**SPATS2L Spermatogenesis associated serine rich 2 like, Sus scrofa**

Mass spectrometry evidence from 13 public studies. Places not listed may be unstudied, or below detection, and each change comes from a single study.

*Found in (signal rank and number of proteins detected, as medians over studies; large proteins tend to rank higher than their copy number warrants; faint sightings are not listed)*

- duodenum | #1100 of 3500 (1 study)
- anterior pituitary cells | #1500 of 6400 (1 study)
- stomach pylorus | #1100 of 3000 (1 study)
- IPEC-J2 cells (Sus scrofa with Salmonella enterica) | #1000 of 2100 (1 study)
- left atrium | #1800 of 5200 (1 study)
- IPEC-J2 cells | #1100 of 2000 (1 study)
- right atrium | #1800 of 5200 (1 study)
- right ventricle | #1900 of 5000 (1 study)
- ileum | #1500 of 3300 (1 study)
- left ventricle | #2000 of 5000 (1 study)
- stomach fundus | #1400 of 2400 (1 study)
- jejunum | #1900 of 3500 (1 study)
- airway leukocytes | #1600 of 2400 (1 study)
- pancreatic ductal organoids | #3100 of 8300 (1 study)
- cecum | #2200 of 3500 (1 study)
- granulosa cells | #2400 of 3700 (2 studies, 2000 to 2700)
- liver | #3000 of 5600 (1 study)
- pancreas | #3200 of 6000 (1 study)
- endometrium | #3100 of 5100 (1 study)

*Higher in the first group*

- Duchenne muscular dystrophy model (DMD exon 52 deletion) vs wild type — skeletal muscle (tibialis cranialis) of 3.5-month-old pigs — 1.7x (n=3)

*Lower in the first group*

- 240 days vs 60 days of age — backfat of Ningxiang barrow pigs — 1.5x (n=3)
- 360 days vs 60 days of age — backfat of Ningxiang barrow pigs — 1.3x (n=3)